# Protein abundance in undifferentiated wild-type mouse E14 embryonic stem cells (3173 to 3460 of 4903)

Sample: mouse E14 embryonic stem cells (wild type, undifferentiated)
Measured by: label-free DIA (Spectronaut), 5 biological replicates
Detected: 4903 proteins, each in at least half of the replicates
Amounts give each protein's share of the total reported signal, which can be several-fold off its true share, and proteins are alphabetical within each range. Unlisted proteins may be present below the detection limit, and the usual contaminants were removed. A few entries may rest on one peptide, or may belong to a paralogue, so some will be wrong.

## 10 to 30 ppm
Aasdhppt (L-aminoadipate-semialdehyde dehydrogenase-phosphopantetheinyl transferase) [Q9CQF6]; Abhd12 (Lysophosphatidylserine lipase ABHD12) [Q99LR1]; Aco1 (Cytoplasmic aconitate hydratase) [P28271]; Acot1 (Acyl-coenzyme A thioesterase 1) [O55137]; Actr8 (Actin-related protein 8) [Q8R2S9]; Aebp2 (Zinc finger protein AEBP2) [Q9Z248]; Ahcyl1 (S-adenosylhomocysteine hydrolase-like protein 1) [Q80SW1]; Ak3 (GTP:AMP phosphotransferase AK3, mitochondrial) [Q9WTP7]; Ak4 (Adenylate kinase 4, mitochondrial) [Q9WUR9]; Alad (Delta-aminolevulinic acid dehydratase) [P10518]; Anapc13 (Anaphase-promoting complex subunit 13) [Q8R034]; Arfgap1 (ADP-ribosylation factor GTPase-activating protein 1) [Q9EPJ9]; Arfgef2 (Brefeldin A-inhibited guanine nucleotide-exchange protein 2) [A2A5R2]; Arih2 (E3 ubiquitin-protein ligase ARIH2) [Q9Z1K6]; Arl14ep (ARL14 effector protein) [Q8BIX3]; Asl (Argininosuccinate lyase) [Q91YI0]; Atg4b (Cysteine protease ATG4B) [Q8BGE6]; Atl3 (Atlastin-3) [Q91YH5]; Atp7a (Copper-transporting ATPase 1) [Q64430]; Aven (Cell death regulator Aven) [Q9D9K3]; Babam1 (BRISC and BRCA1-A complex member 1) [Q3UI43]; Bag2 (BAG family molecular chaperone regulator 2) [Q91YN9]; Bcl2l1 (Bcl-2-like protein 1) [Q64373]; Bles03 (UPF0696 protein C11orf68 homolog) [Q8VD62]; Bpnt2 (Golgi-resident adenosine 3',5'-bisphosphate 3'-phosphatase) [Q80V26]; Brcc3 (Lys-63-specific deubiquitinase BRCC36) [P46737]; Brd8 (Bromodomain-containing protein 8) [Q8R3B7]; Cbl (E3 ubiquitin-protein ligase CBL) [P22682]; Cbs (Cystathionine beta-synthase) [Q91WT9].
Ccdc137 (Coiled-coil domain-containing protein 137) [Q8R0K4]; Ccdc167 (Coiled-coil domain-containing protein 167) [Q9D162]; Cdc20 (Cell division cycle protein 20 homolog) [Q9JJ66]; Cdca2 (Cell division cycle-associated protein 2) [Q14B71]; Cdca7 (Cell division cycle-associated protein 7) [Q9D0M2]; Cdkn2aip (CDKN2A-interacting protein) [Q8BI72]; Cdkn2aipnl (CDKN2AIP N-terminal-like protein) [Q9D211]; Cdyl2 (Chromodomain Y-like protein 2) [Q9D5D8]; Cep55 (Centrosomal protein of 55 kDa) [Q8BT07]; Cers2 (Ceramide synthase 2) [Q924Z4]; Cfap298 (Cilia- and flagella-associated protein 298) [Q8BL95]; Cgnl1 (Cingulin-like protein 1) [Q6AW69]; Chmp2b (Charged multivesicular body protein 2b) [Q8BJF9]; Chtf18 (Chromosome transmission fidelity protein 18 homolog) [Q8BIW9]; Ciao1 (Probable cytosolic iron-sulfur protein assembly protein CIAO1) [Q99KN2]; Clint1 (Clathrin interactor 1) [Q99KN9]; Clk3 (Dual specificity protein kinase CLK3) [O35492]; Cnn2 (Calponin-2) [Q08093]; Cnot7 (CCR4-NOT transcription complex subunit 7) [Q60809]; Cog4 (Conserved oligomeric Golgi complex subunit 4) [Q8R1U1]; Comp (Cartilage oligomeric matrix protein) [Q9R0G6]; Cox20 (Cytochrome c oxidase assembly protein COX20, mitochondrial) [Q9D7J4]; Cox6a1 (Cytochrome c oxidase subunit 6A1, mitochondrial) [P43024]; Crtap (Cartilage-associated protein) [Q9CYD3]; Cstf2t (Cleavage stimulation factor subunit 2 tau variant) [Q8C7E9]; Ctc1 (CST complex subunit CTC1) [Q5SUQ9]; Ctsb (Cathepsin B) [P10605]; Ctu2 (Cytoplasmic tRNA 2-thiolation protein 2) [Q3U308]; Cuedc2 (CUE domain-containing protein 2) [Q9CXX9].
Cul4a (Cullin-4A) [Q3TCH7]; Dag1 (Dystroglycan 1) [Q62165]; Dcaf8 (DDB1- and CUL4-associated factor 8) [Q8N7N5]; Dcp2 (m7GpppN-mRNA hydrolase) [Q9CYC6]; Dctn4 (Dynactin subunit 4) [Q8CBY8]; Dctn5 (Dynactin subunit 5) [Q9QZB9]; Ddrgk1 (DDRGK domain-containing protein 1) [Q80WW9]; Ddx55 (ATP-dependent RNA helicase DDX55) [Q6ZPL9]; Dera (Deoxyribose-phosphate aldolase) [Q91YP3]; Dgcr8 (Microprocessor complex subunit DGCR8) [Q9EQM6]; Dhps (Deoxyhypusine synthase) [Q3TXU5]; Dmap1 (DNA methyltransferase 1-associated protein 1) [Q9JI44]; Dmd (Dystrophin) [P11531]; Dph6 (Diphthine--ammonia ligase) [Q9CQ28]; Dusp6 (Dual specificity protein phosphatase 6) [Q9DBB1]; Dync1li2 (Cytoplasmic dynein 1 light intermediate chain 2) [Q6PDL0]; Ech1 (Delta(3,5)-Delta(2,4)-dienoyl-CoA isomerase, mitochondrial) [O35459]; Ecsit (Evolutionarily conserved signaling intermediate in Toll pathway, mitochondrial) [Q9QZH6]; Ehmt1 (Histone-lysine N-methyltransferase EHMT1) [Q5DW34]; Eif2ak2 (Interferon-induced, double-stranded RNA-activated protein kinase) [Q03963]; Eif4ebp2 (Eukaryotic translation initiation factor 4E-binding protein 2) [P70445]; Elovl1 (Very long chain fatty acid elongase 1) [Q9JLJ5]; Elovl5 (Very long chain fatty acid elongase 5) [Q8BHI7]; Elp4 (Elongator complex protein 4) [Q9ER73]; Enox1 (Ecto-NOX disulfide-thiol exchanger 1) [Q8BHR2]; Eral1 (GTPase Era, mitochondrial) [Q9CZU4]; Erc1 (ELKS/Rab6-interacting/CAST family member 1) [Q99MI1]; Ercc3 (General transcription and DNA repair factor IIH helicase/translocase subunit XPB) [P49135]; Esco2 (N-acetyltransferase ESCO2) [Q8CIB9].
Fam76b (Protein FAM76B) [Q80XP8]; Fam83h (Protein FAM83H) [Q148V8]; Fanci (Fanconi anemia group I protein homolog) [Q8K368]; Fhl1 (Four and a half LIM domains protein 1) [P97447]; Fkbp11 (Peptidyl-prolyl cis-trans isomerase FKBP11) [Q9D1M7]; Fnbp1 (Formin-binding protein 1) [Q80TY0]; Fnbp4 (Formin-binding protein 4) [Q6ZQ03]; Fxyd6 (FXYD domain-containing ion transport regulator 6) [Q9D164]; Fyttd1 (UAP56-interacting factor) [Q91Z49]; Fzd7 (Frizzled-7) [Q61090]; Gemin2 (Gem-associated protein 2) [Q9CQQ4]; Gemin6 (Gem-associated protein 6) [Q9CX53]; Gfer (FAD-linked sulfhydryl oxidase ALR) [P56213]; Ggct (Gamma-glutamylcyclotransferase) [Q9D7X8]; Glmn (Glomulin) [Q8BZM1]; Gmpr2 (GMP reductase 2) [Q99L27]; Gnb1 (Guanine nucleotide-binding protein G(I)/G(S)/G(T) subunit beta-1) [P62874]; Gpt2 (Alanine aminotransferase 2) [Q8BGT5]; Gpx7 (Glutathione peroxidase 7) [Q99LJ6]; Grk2 (Beta-adrenergic receptor kinase 1) [Q99MK8]; Grsf1 (G-rich sequence factor 1) [Q8C5Q4]; Grtp1 (Growth hormone-regulated TBC protein 1) [Q9D3N8]; Gsk3a (Glycogen synthase kinase-3 alpha) [Q2NL51]; Gtf2h2 (General transcription factor IIH subunit 2) [Q9JIB4]; Hars2 (Histidine--tRNA ligase, mitochondrial) [Q99KK9]; Haus4 (HAUS augmin-like complex subunit 4) [Q8BFT2]; Id1 (DNA-binding protein inhibitor ID-1) [P20067]; Ints2 (Integrator complex subunit 2) [Q80UK8]; Isg20l2 (Interferon-stimulated 20 kDa exonuclease-like 2) [Q3U1G5].
Isoc1 (Isochorismatase domain-containing protein 1) [Q91V64]; Jmjd1c (Probable JmjC domain-containing histone demethylation protein 2C) [Q69ZK6]; Kat8 (Histone acetyltransferase KAT8) [Q9D1P2]; Kdm2b (Lysine-specific demethylase 2B) [Q6P1G2]; Kdsr (3-ketodihydrosphingosine reductase) [Q6GV12]; Kif18b (Kinesin-like protein KIF18B) [Q6PFD6]; Kifbp (KIF-binding protein) [Q6ZPU9]; Kin (DNA/RNA-binding protein KIN17) [Q8K339]; Klf4 (Krueppel-like factor 4) [Q60793]; L3mbtl2 (Lethal(3)malignant brain tumor-like protein 2) [P59178]; Laptm4a (Lysosomal-associated transmembrane protein 4A) [Q60961]; Lgals3 (Galectin-3) [P16110]; Lima1 (LIM domain and actin-binding protein 1) [Q9ERG0]; Llgl1 (Lethal(2) giant larvae protein homolog 1) [Q80Y17]; Lpcat3 (Lysophospholipid acyltransferase 5) [Q91V01]; Lsm7 (U6 snRNA-associated Sm-like protein LSm7) [Q9CQQ8]; Maea (E3 ubiquitin-protein transferase MAEA) [Q4VC33]; Map4k4 (Mitogen-activated protein kinase kinase kinase kinase 4) [P97820]; Maz (Myc-associated zinc finger protein) [P56671]; Mcm3ap (Germinal-center associated nuclear protein) [Q9WUU9]; Me1 (NADP-dependent malic enzyme) [P06801]; Mecr (Enoyl-[acyl-carrier-protein] reductase, mitochondrial) [Q9DCS3]; Med1 (Mediator of RNA polymerase II transcription subunit 1) [Q925J9]; Med11 (Mediator of RNA polymerase II transcription subunit 11) [Q9D8C6]; Med17 (Mediator of RNA polymerase II transcription subunit 17) [Q8VCD5]; Med19 (Mediator of RNA polymerase II transcription subunit 19) [Q8C1S0]; Med20 (Mediator of RNA polymerase II transcription subunit 20) [Q9R0X0]; Med28 (Mediator of RNA polymerase II transcription subunit 28) [Q920D3]; Med29 (Mediator of RNA polymerase II transcription subunit 29) [Q9DB91].
Med30 (Mediator of RNA polymerase II transcription subunit 30) [Q9CQI9]; Med8 (Mediator of RNA polymerase II transcription subunit 8) [Q9D7W5]; Mff (Mitochondrial fission factor) [Q6PCP5]; Mmut (Methylmalonyl-CoA mutase, mitochondrial) [P16332]; Mpi (Mannose-6-phosphate isomerase) [Q924M7]; Mrm3 (rRNA methyltransferase 3, mitochondrial) [Q5ND52]; Mrpl2 (Large ribosomal subunit protein uL2m) [Q9D773]; Mrpl54 (Large ribosomal subunit protein mL54) [Q9CPW3]; Mrps11 (Small ribosomal subunit protein uS11m) [Q9DCA2]; Mrps14 (Small ribosomal subunit protein uS14m) [Q9CR88]; Mrps6 (Small ribosomal subunit protein bS6m) [P58064]; Mrps7 (Small ribosomal subunit protein uS7m) [Q80X85]; Mtch1 (Mitochondrial carrier homolog 1) [Q791T5]; Mvd (Diphosphomevalonate decarboxylase) [Q99JF5]; Myh4 (Myosin-4) [Q5SX39]; Naa11 (N-alpha-acetyltransferase 11) [Q3UX61]; Ncbp3 (Nuclear cap-binding protein subunit 3) [Q8BZR9]; Ndufa3 (NADH dehydrogenase [ubiquinone] 1 alpha subcomplex subunit 3) [Q9CQ91]; Ndufaf1 (Complex I intermediate-associated protein 30, mitochondrial) [Q9CWX2]; Ndufv3 (NADH dehydrogenase [ubiquinone] flavoprotein 3, mitochondrial) [Q8BK30]; Necap2 (Adaptin ear-binding coat-associated protein 2) [Q9D1J1]; Nek9 (Serine/threonine-protein kinase Nek9) [Q8K1R7]; Nelfe (Negative elongation factor E) [P19426]; Nme4 (Nucleoside diphosphate kinase, mitochondrial) [Q9WV84]; Nme7 (Nucleoside diphosphate kinase homolog 7) [Q9QXL8]; Nol8 (Nucleolar protein 8) [Q3UHX0]; Nptn (Neuroplastin) [P97300]; Nrm (Nurim) [Q8VC65]; Nsmce2 (E3 SUMO-protein ligase NSE2) [Q91VT1].
Nudt9 (ADP-ribose pyrophosphatase, mitochondrial) [Q8BVU5]; Osbpl9 (Oxysterol-binding protein-related protein 9) [A2A8Z1]; Ostf1 (Osteoclast-stimulating factor 1) [Q62422]; Paox (Peroxisomal N(1)-acetyl-spermine/spermidine oxidase) [Q8C0L6]; Parl (Presenilin-associated rhomboid-like protein, mitochondrial) [Q5XJY4]; Pawr (PRKC apoptosis WT1 regulator protein) [Q925B0]; Pcyt1a (Choline-phosphate cytidylyltransferase A) [P49586]; Pdzd11 (PDZ domain-containing protein 11) [Q9CZG9]; Phc1 (Polyhomeotic-like protein 1) [Q64028]; Phpt1 (14 kDa phosphohistidine phosphatase) [Q9DAK9]; Pip4p1 (Type 1 phosphatidylinositol 4,5-bisphosphate 4-phosphatase) [Q3TWL2]; Pip4p2 (Type 2 phosphatidylinositol 4,5-bisphosphate 4-phosphatase) [Q9CZX7]; Pkhd1l1 (Fibrocystin-L) [Q80ZA4]; Plaat3 (Phospholipase A and acyltransferase 3) [Q8R3U1]; Plcg1 (1-phosphatidylinositol 4,5-bisphosphate phosphodiesterase gamma-1) [Q62077]; Pole (DNA polymerase epsilon catalytic subunit A) [Q9WVF7]; Polr3f (DNA-directed RNA polymerase III subunit RPC6) [Q921X6]; Pphln1 (Periphilin-1) [Q8K2H1]; Ppif (Peptidyl-prolyl cis-trans isomerase F, mitochondrial) [Q99KR7]; Ppp3r1 (Calcineurin subunit B type 1) [Q63810]; Ppt1 (Palmitoyl-protein thioesterase 1) [O88531]; Prkag1 (5'-AMP-activated protein kinase subunit gamma-1) [O54950]; Psmf1 (Proteasome inhibitor PI31 subunit) [Q8BHL8]; Psmg3 (Proteasome assembly chaperone 3) [Q9CZH3]; Ptbp2 (Polypyrimidine tract-binding protein 2) [Q91Z31]; Ptbp3 (Polypyrimidine tract-binding protein 3) [Q8BHD7]; Ptpn1 (Tyrosine-protein phosphatase non-receptor type 1) [P35821]; Ptpn6 (Tyrosine-protein phosphatase non-receptor type 6) [P29351]; Ptprf (Receptor-type tyrosine-protein phosphatase F) [A2A8L5].
Purb (Transcriptional regulator protein Pur-beta) [O35295]; Q3U6N9 (UPF0488 protein C8orf33 homolog); Q80WR5 (UPF0688 protein C1orf174 homolog); Q922M7 (Ashwin); Rab31 (Ras-related protein Rab-31) [Q921E2]; Rab4b (Ras-related protein Rab-4B) [Q91ZR1]; Raf1 (RAF proto-oncogene serine/threonine-protein kinase) [Q99N57]; Ranbp10 (Ran-binding protein 10) [Q6VN19]; Rcn2 (Reticulocalbin-2) [Q8BP92]; Rdh11 (Retinol dehydrogenase 11) [Q9QYF1]; Reep4 (Receptor expression-enhancing protein 4) [Q8K072]; Rhot2 (Mitochondrial Rho GTPase 2) [Q8JZN7]; Rmdn3 (Regulator of microtubule dynamics protein 3) [Q3UJU9]; Rnf40 (E3 ubiquitin-protein ligase BRE1B) [Q3U319]; Rnpep (Aminopeptidase B) [Q8VCT3]; Rpp40 (Ribonuclease P protein subunit p40) [Q8R1F9]; Rprd1a (Regulation of nuclear pre-mRNA domain-containing protein 1A) [Q8VDS4]; Rrn3 (RNA polymerase I-specific transcription initiation factor RRN3) [B2RS91]; Rttn (Rotatin) [Q8R4Y8]; Ryr2 (Ryanodine receptor 2) [E9Q401]; Scamp3 (Secretory carrier-associated membrane protein 3) [O35609]; Scrn2 (Secernin-2) [Q8VCA8]; Sdf4 (45 kDa calcium-binding protein) [Q61112]; Sec24a (Protein transport protein Sec24A) [Q3U2P1]; Sephs2 (Selenide, water dikinase 2) [P97364]; Septin1 (Septin-1) [P42209]; Sh3bgrl (Adapter Sh3bgrl) [Q9JJU8]; Sh3bgrl2 (SH3 domain-binding glutamic acid-rich-like protein 2) [Q8BG73]; Shcbp1 (SHC SH2 domain-binding protein 1) [Q9Z179].
Smap (Small acidic protein) [Q9R0P4]; Smc5 (Structural maintenance of chromosomes protein 5) [Q8CG46]; Snap47 (Synaptosomal-associated protein 47) [Q8R570]; Spcs3 (Signal peptidase complex subunit 3) [Q9D365]; Sptlc2 (Serine palmitoyltransferase 2) [P97363]; Sqstm1 (Sequestosome-1) [Q64337]; Strip1 (Striatin-interacting protein 1) [Q8C079]; Stxbp2 (Syntaxin-binding protein 2) [Q64324]; Syf2 (Pre-mRNA-splicing factor SYF2) [Q9D198]; Synj2bp (Synaptojanin-2-binding protein) [Q9D6K5]; Taf10 (Transcription initiation factor TFIID subunit 10) [Q8K0H5]; Taf1c (TATA box-binding protein-associated factor RNA polymerase I subunit C) [Q6PDZ2]; Tango6 (Transport and Golgi organization protein 6 homolog) [Q8C3S2]; Tbc1d17 (TBC1 domain family member 17) [Q8BYH7]; Tead1 (Transcriptional enhancer factor TEF-1) [P30051]; Tefm (Transcription elongation factor, mitochondrial) [Q5SSK3]; Ten1 (CST complex subunit TEN1) [Q9D7K2]; Tgif1/Tgif2 (Homeobox protein TGIF1) [P70284]; Timm17a (Mitochondrial import inner membrane translocase subunit Tim17-A) [Q9Z0V8]; Tmem263 (Transmembrane protein 263) [Q9DAM7]; Tmem41b (Transmembrane protein 41B) [Q8K1A5]; Tmem70 (Transmembrane protein 70, mitochondrial) [Q921N7]; Tp53rkb (EKC/KEOPS complex subunit Tp53rkb) [Q99PW4]; Trappc4 (Trafficking protein particle complex subunit 4) [Q9ES56]; Trmt61a (tRNA (adenine(58)-N(1))-methyltransferase catalytic subunit TRMT61A) [Q80XC2]; Trrap (Transformation/transcription domain-associated protein) [Q80YV3]; Tsg101 (Tumor susceptibility gene 101 protein) [Q61187]; Ttc5 (Tetratricopeptide repeat protein 5) [Q99LG4]; Ttc9c (Tetratricopeptide repeat protein 9C) [Q810A3].
Ttk (Dual specificity protein kinase TTK) [P35761]; Tuba3a (Tubulin alpha-3 chain) [P05214]; Ubac2 (Ubiquitin-associated domain-containing protein 2) [Q8R1K1]; Uri1 (Unconventional prefoldin RPB5 interactor) [Q3TLD5]; Use1 (Vesicle transport protein USE1) [Q9CQ56]; Usp8 (Ubiquitin carboxyl-terminal hydrolase 8) [Q80U87]; Uxt (Protein UXT) [Q9WTZ0]; Vamp3 (Vesicle-associated membrane protein 3) [P63024]; Vmp1 (Vacuole membrane protein 1) [Q99KU0]; Vps11 (Vacuolar protein sorting-associated protein 11 homolog) [Q91W86]; Vps26c (Vacuolar protein sorting-associated protein 26C) [O35075]; Vps33a (Vacuolar protein sorting-associated protein 33A) [Q9D2N9]; Vps33b (Vacuolar protein sorting-associated protein 33B) [P59016]; Vps4a (Vacuolar protein sorting-associated protein 4A) [Q8VEJ9]; Vps52 (Vacuolar protein sorting-associated protein 52 homolog) [Q8C754]; Washc3 (WASH complex subunit 3) [Q9CR27]; Washc4 (WASH complex subunit 4) [Q3UMB9]; Washc5 (WASH complex subunit 5) [Q8C2E7]; Wasl (Actin nucleation-promoting factor WASL) [Q91YD9]; Wdr33 (pre-mRNA 3' end processing protein WDR33) [Q8K4P0]; Wnk1 (Serine/threonine-protein kinase WNK1) [P83741]; Zc2hc1a (Zinc finger C2HC domain-containing protein 1A) [Q8BJH1]; Zfand6 (AN1-type zinc finger protein 6) [Q9DCH6]; Znf830 (Zinc finger protein 830) [Q8R1N0]; Zwilch (Protein zwilch homolog) [Q8R060]; Zyx (Zyxin) [Q62523]; Zzef1 (Zinc finger ZZ-type and EF-hand domain-containing protein 1) [Q5SSH7].